Pseudomonas putida rplP, Large ribosomal subunit protein uL16 [Q88QM8]

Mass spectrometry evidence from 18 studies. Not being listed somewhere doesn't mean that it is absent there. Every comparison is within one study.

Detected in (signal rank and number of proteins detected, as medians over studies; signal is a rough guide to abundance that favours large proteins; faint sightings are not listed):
• cultured cells	rank 56 of 2000 (17 studies, middle half 39 to 76)

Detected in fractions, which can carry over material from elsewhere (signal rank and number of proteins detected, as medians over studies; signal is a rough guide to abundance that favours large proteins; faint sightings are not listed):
• cultured cells, membranes	rank 140 of 2400 (1 study)

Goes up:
• engineered Pseudomonas putida KT2440 strain grown in M9 minimal medium | p-coumarate added to D-alanine and L-malate vs D-alanine and L-malate alone | 1.5x (n=3)

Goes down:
• membrane-enriched fraction of cultured Pseudomonas putida BIRD-1 ΔaepXVW mutant cells | 2-aminoethylphosphonate as sole phosphorus source vs low phosphate | 2.2x (n=3)
• Pseudomonas putida KT2440 wild-type strain cultures | acetate vs glucose as carbon source | 1.7x (n=3)
• cells of engineered Pseudomonas putida KT2440 strains | evolved strain LSM1 vs parental strain JE3692, both in high sugar mixture medium | 1.5x (n=4)
• Pseudomonas putida KT2440 isoprenol-producing CRISPRi strains | CRISPRi of PP_0812, PP_0815 vs control strain | 1.7x (n=3)
• Pseudomonas putida KT2440 isoprenol-producing CRISPRi strains | CRISPRi of PP_0813, PP_0814, PP_1769 vs control strain | 2.8x (n=3)
• Pseudomonas putida KT2440 CRISPRi strains engineered for isoprenol production | CRISPRi PP_0368+PP_0751+PP_0812+PP_0815 vs control strain | 1.5x (n=3)
• Pseudomonas putida KT2440 CRISPRi strains engineered for isoprenol production | CRISPRi PP_0368+PP_0812+PP_0813+PP_0815 vs control strain | 1.6x (n=3)
• Pseudomonas putida KT2440 CRISPRi strains engineered for isoprenol production | CRISPRi PP_0812+PP_0815+PP_4189 vs control strain | 1.7x (n=3)
• Pseudomonas putida KT2440 CRISPRi strains engineered for isoprenol production | CRISPRi PP_0813+PP_0814+PP_0815 vs control strain | 1.9x (n=3)